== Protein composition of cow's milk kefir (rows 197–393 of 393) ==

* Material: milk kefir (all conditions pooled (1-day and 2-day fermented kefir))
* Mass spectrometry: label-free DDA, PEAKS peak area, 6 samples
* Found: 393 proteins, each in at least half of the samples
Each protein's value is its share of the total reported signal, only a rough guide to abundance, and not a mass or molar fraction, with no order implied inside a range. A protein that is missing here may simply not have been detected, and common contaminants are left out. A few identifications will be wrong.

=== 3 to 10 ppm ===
* A0A3Q1MGZ6 (Serpin domain-containing protein) from Bos taurus
* AGT (Angiotensinogen) from Bos taurus
* ARF1 (ADP-ribosylation factor 1) from Bos taurus
* C9 (Complement component C9) from Bos taurus
* CATHL4 (Cathelicidin-4) from Bos taurus
* CD109 (CD109 molecule) from Bos taurus
* CD46 (Membrane cofactor protein) from Bos taurus
* CFD (Complement factor D) from Bos taurus
* CFI (Complement factor I) from Bos taurus
* citF (Citrate lyase alpha chain) from Leuconostoc mesenteroides
* CSN3 (Kappa-casein) from Saiga tatarica
* CTSB (Cathepsin B) from Bos taurus
* CTSZ (Cathepsin Z) from Bos taurus
* DNAJC3 (DnaJ homolog subfamily C member 3) from Bos taurus
* ENPP3 (Ectonucleotide pyrophosphatase/phosphodiesterase family member 3) from Bos taurus
* FAM20C (FAM20C golgi associated secretory pathway kinase) from Bos taurus
* FASN (Fatty acid synthase) from Bos taurus
* FOLR1 (Folate receptor alpha) from Bos taurus
* gnd (6-phosphogluconate dehydrogenase, decarboxylating) from Lactococcus lactis
* ITIH2 (Inter-alpha-trypsin inhibitor heavy chain 2) from Bos taurus
* KLLA0_B08998g (Elongation factor 1-alpha) from Kluyveromyces lactis
* KNG1 (Kininogen 1) from Bos taurus
* lacA (Galactose-6-phosphate isomerase subunit LacA) from Lactococcus cremoris
* LLT6_02580 (ABC transporter substrate-binding protein) from Lactococcus cremoris
* LOC107131209 (Complement component 4A) from Bos taurus
* LRG1 (Leucine rich alpha-2-glycoprotein 1) from Bos taurus
* MAN2B1 (Lysosomal alpha-mannosidase) from Bos taurus
* NELL2 (Protein kinase C-binding protein NELL2) from Bos taurus
* P22129 (Ras-related protein Rab-11B) from Diplobatis ommata
* P4HB (Protein disulfide-isomerase) from Bos taurus
* PEBP1 (Phosphatidylethanolamine-binding protein 1) from Bos taurus
* PGLYRP1 (Peptidoglycan recognition protein 1) from Bos taurus
* PLIN3 (Perilipin 3) from Bos taurus
* PRDX4 (Peroxiredoxin-4) from Bos taurus
* Rab11b (Ras-related protein Rab-11B) from Rattus norvegicus
* RAC1 (Ras-related C3 botulinum toxin substrate 1) from Cavia porcellus
* rap1b (Ras-related protein Rap-1b) from Danio rerio
* rplD (Large ribosomal subunit protein uL4) from Lactococcus lactis
* rplM (Large ribosomal subunit protein uL13) from Lactococcus cremoris
* rplR (Large ribosomal subunit protein uL18) from Lactococcus lactis
* S100A9 (Protein S100-A9) from Bos taurus
* SDCBP (Syndecan binding protein) from Bos taurus
* SERPINA3-3 (Endopin 1b) from Bos taurus
* SERPINC1 (Antithrombin-III) from Bos taurus
* SERPIND1 (Serpin family D member 1) from Bos taurus
* SNAP23 (Synaptosomal-associated protein) from Bos taurus
* tig (Trigger factor) from Lactococcus lactis
* TPI1 (Triosephosphate isomerase) from Kluyveromyces marxianus
* tsf (Elongation factor Ts) from Lactococcus lactis
* VAT1 (Vesicle amine transport 1) from Bos taurus

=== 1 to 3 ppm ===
* A0A3Q1LI44 (Ig-like domain-containing protein) from Bos taurus
* APOE (Apolipoprotein E) from Bos taurus
* ATP6AP2 (ATPase H+ transporting accessory protein 2) from Bos taurus
* atpA (ATP synthase subunit alpha) from Lactococcus lactis
* atpD (ATP synthase subunit beta) from Lactococcus lactis
* C4BPA (C4b-binding protein alpha chain) from Bos taurus
* CCL28 (C-C motif chemokine ligand 28) from Bos taurus
* CHID1 (Chitinase domain-containing protein 1) from Bos taurus
* COL18A1 (Collagen type XVIII alpha 1 chain) from Bos taurus
* CPR1 (Peptidyl-prolyl cis-trans isomerase) from Kluyveromyces marxianus
* CSN3 (Kappa-casein) from Mazama americana
* DHRS1 (Dehydrogenase/reductase (SDR family) member 1) from Bos taurus
* EEF1A1 (Elongation factor 1-alpha 1) from Bos taurus
* G3MZE0 (Ig-like domain-containing protein) from Bos taurus
* GAL1 (Galactokinase) from Kluyveromyces marxianus
* GAL10 (Bifunctional protein GAL10) from Kluyveromyces marxianus
* GND1 (6-phosphogluconate dehydrogenase decarboxylating) from Kluyveromyces marxianus
* GPD (Glyceraldehyde-3-phosphate dehydrogenase) from Debaryomyces hansenii
* GPD (Glyceraldehyde-3-phosphate dehydrogenase) from Yarrowia lipolytica
* GRN (Granulin) from Bos taurus
* groES (Co-chaperonin GroES) from Lactococcus lactis
* HBA (Hemoglobin alpha 2) from Bos taurus
* HPSE (Heparanase) from Bos taurus
* IDH1 (Isocitrate dehydrogenase [NADP] cytoplasmic) from Bos taurus
* INHCA (Inhibitor of carbonic anhydrase) from Bos taurus
* ITIH1 (Inter-alpha-trypsin inhibitor heavy chain H1) from Bos taurus
* kras (GTPase KRas) from Kryptolebias marmoratus
* lacG (6-phospho-beta-galactosidase) from Lactococcus lactis
* LLT6_00505 (Thioredoxin) from Lactococcus cremoris
* LLT6_01165 (Major cold shock protein) from Lactococcus cremoris
* LLT6_04920 (Transcriptional regulatory protein WalR) from Lactococcus cremoris
* MINPP1 (Multiple inositol-polyphosphate phosphatase 1) from Bos taurus
* MSTN (Growth/differentiation factor 8) from Bos indicus
* P4HA2 (procollagen-proline 4-dioxygenase) from Bos taurus
* P4ha2 (Prolyl 4-hydroxylase subunit alpha-2) from Mus musculus
* PDXK (Pyridoxal kinase) from Bos taurus
* pepN (Aminopeptidase N) from Lactococcus lactis
* pfkA (ATP-dependent 6-phosphofructokinase) from Lactococcus lactis
* PGK1 (Phosphoglycerate kinase) from Candida glabrata
* PLBD2 (Putative phospholipase B-like 2) from Bos taurus
* PLG (Plasminogen) from Bos taurus
* POSTN (Periostin) from Bos taurus
* ptsI (Phosphoenolpyruvate-protein phosphotransferase) from Lactococcus lactis
* purC (Phosphoribosylaminoimidazole-succinocarboxamide synthase) from Lactococcus lactis
* Q2KIX7 (Protein HP-25 homolog 1) from Bos taurus
* Rab1A (Ras-related protein Rab-1A) from Rattus norvegicus
* RAG5 (Phosphotransferase) from Kluyveromyces marxianus
* rplC (Large ribosomal subunit protein uL3) from Lactococcus lactis
* rplE (Large ribosomal subunit protein uL5) from Lactococcus lactis
* rplP (Large ribosomal subunit protein uL16) from Lactococcus lactis
* rplQ (Large ribosomal subunit protein bL17) from Lactococcus lactis
* rpmE2 (Large ribosomal subunit protein bL31B) from Lactococcus lactis
* rpsE (Small ribosomal subunit protein uS5) from Lactococcus cremoris
* rpsG (Small ribosomal subunit protein uS7) from Lactococcus lactis
* rpsJ (Small ribosomal subunit protein uS10) from Lactococcus cremoris
* rpsO (Small ribosomal subunit protein uS15) from Lactococcus lactis
* SERPINA3-5 (Serpin A3-5) from Bos taurus
* SERPINA3-7 (Serpin A3-7) from Bos taurus
* SERPINA5 (Plasma serine protease inhibitor) from Bos taurus
* SERPINF2 (Alpha-2-antiplasmin) from Bos taurus
* STX3 (Syntaxin 3) from Bos taurus
* thrS (Threonine--tRNA ligase) from Lactococcus lactis
* tuf (Elongation factor Tu) from Limosilactobacillus fermentum
* VWA1 (von Willebrand factor A domain-containing protein 1) from Bos taurus
* XDH (Xanthine dehydrogenase/oxidase) from Felis catus
* YWHAZ (14-3-3 protein zeta/delta) from Bos taurus

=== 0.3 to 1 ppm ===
* ACSL1 (Acyl-CoA synthetase long chain family member 1) from Bos taurus
* AGRN (Agrin) from Bos taurus
* BGN (Biglycan) from Ovis aries
* bipA (Large ribosomal subunit assembly factor BipA) from Lactococcus cremoris
* C5 (Complement C5) from Bos taurus
* CHP1 (Calcineurin B homologous protein 1) from Bos taurus
* codY (Global transcriptional regulator CodY) from Lactococcus lactis
* CRTAP (Cartilage associated protein) from Bos taurus
* CSN3 (Kappa-casein) from Elaphurus davidianus
* CST6 (Cystatin E/M) from Bos taurus
* DBI (Diazepam binding inhibitor acyl-CoA binding protein) from Bos taurus
* dnaK (Chaperone protein DnaK) from Lactobacillus delbrueckii
* ENO1 (Alpha-enolase) from Bos taurus
* EZR (Ezrin) from Oryctolagus cuniculus
* FAM20A (FAM20A golgi associated secretory pathway pseudokinase) from Bos taurus
* ftsH (ATP-dependent zinc metalloprotease FtsH) from Lactococcus lactis
* ftsZ (Cell division protein FtsZ) from Lactococcus cremoris
* galE (UDP-glucose 4-epimerase) from Lactobacillus helveticus
* gltX (Glutamate--tRNA ligase) from Lactococcus lactis
* HSPA5 (Endoplasmic reticulum chaperone BiP) from Bos taurus
* HSPG2 (Heparan sulfate proteoglycan 2) from Bos taurus
* IL17REL (Interleukin 17 receptor E like) from Bos taurus
* lacC (Tagatose-6-phosphate kinase) from Lactococcus lactis
* lacE (PTS system lactose-specific EIICB component) from Lactococcus lactis
* LAMB1 (Laminin subunit beta 1) from Bos taurus
* LBUCD034_1179 (DNA-binding protein HU) from Lentilactobacillus buchneri
* LGMN (Legumain) from Bos taurus
* LLT6_05955 (Lipoprotein) from Lactococcus cremoris
* LOC104975830 (Uncharacterized protein) from Bos taurus
* menB (1 4-dihydroxy-2-naphthoyl-CoA synthase) from Levilactobacillus brevis
* MUC20 (Mucin 20 cell surface associated) from Bos taurus
* oppA (Oligopeptide-binding protein OppA) from Lactococcus lactis
* PDIA3 (Protein disulfide isomerase family A member 3) from Bos taurus
* pepT (Peptidase T) from Lactococcus lactis
* pfl (Formate acetyltransferase) from Lactococcus lactis
* PFN1 (Profilin-1) from Bos taurus
* pgi (Glucose-6-phosphate isomerase) from Lactobacillus acidophilus
* PMA1 (Plasma membrane ATPase) from Kluyveromyces marxianus
* POFUT1 (GDP-fucose protein O-fucosyltransferase 1) from Pan troglodytes
* Pradc1 (Protease-associated domain-containing protein 1) from Mus musculus
* PTHLH (Parathyroid hormone-related protein) from Bos taurus
* ptsH (Phosphocarrier protein HPr) from Lactococcus lactis
* purL (Phosphoribosylformylglycinamidine synthase subunit PurL) from Lactococcus lactis
* PYK1 (Pyruvate kinase) from Kluyveromyces marxianus
* RAB2A (Ras-related protein Rab-2A) from Oryctolagus cuniculus
* Rab7a (Ras-related protein Rab-7a) from Rattus norvegicus
* RAB8A (Ras-related protein Rab-8A) from Bos taurus
* Rala (Ras-related protein Ral-A) from Mus musculus
* RHOA (Transforming protein RhoA) from Canis lupus
* rplK (Large ribosomal subunit protein uL11) from Lactococcus cremoris
* rplS (Large ribosomal subunit protein bL19) from Lactococcus lactis
* rplX (Large ribosomal subunit protein uL24) from Lactococcus lactis
* RPS1 (Small ribosomal subunit protein eS1) from Vanderwaltozyma polyspora
* SAR1A (Small COPII coat GTPase SAR1A) from Bos taurus
* SELENBP1 (Methanethiol oxidase) from Bos taurus
* SELENOM (Selenoprotein M) from Bos taurus
* SHISA5 (Protein shisa-5) from Bos taurus
* sigA (RNA polymerase sigma factor SigA) from Lactococcus cremoris
* TEF (Elongation factor 1-alpha) from Kluyveromyces marxianus
* Tgfb2 (Transforming growth factor beta-2 proprotein) from Mus musculus
* TGFB2 (Transforming growth factor beta-2 proprotein) from Bos taurus
* TGFBR3 (Transforming growth factor beta receptor 3) from Bos taurus
* tuf (Elongation factor Tu) from Wolinella succinogenes
* Txndc5 (Thioredoxin domain-containing protein 5) from Mus musculus

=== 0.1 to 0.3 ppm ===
* A0A3Q1MSF6 (Ig-like domain-containing protein) from Bos taurus
* APOA1 (Apolipoprotein A-I) from Pantholops hodgsonii
* C4A (Complement component 4A) from Bos taurus
* eef2b (Elongation factor 2b) from Danio rerio
* KLLA0_F03553g (KLLA0F03553p) from Kluyveromyces lactis
* LLT6_00045 (DUF4097 domain-containing protein) from Lactococcus cremoris
* LLT6_00615 (Alkyl hydroperoxide reductase C) from Lactococcus cremoris
* LLT6_07435 (General stress protein) from Lactococcus cremoris
* pepO (Neutral endopeptidase) from Lactococcus lactis
* RAB5B (Ras-related protein Rab-5B) from Pongo abelii
* RBP4 (Retinol-binding protein 4) from Bos taurus
* Rhoc (Rho-related GTP-binding protein RhoC) from Mus musculus
* SEMA7A (Semaphorin 7A) from Bos taurus
* slpA (S-layer protein) from Lactobacillus acidophilus
* SOD1 (Superoxide dismutase [Cu-Zn]) from Bos taurus
* tsf (Elongation factor Ts) from Lactobacillus acidophilus

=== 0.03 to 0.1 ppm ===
* pyk (Pyruvate kinase)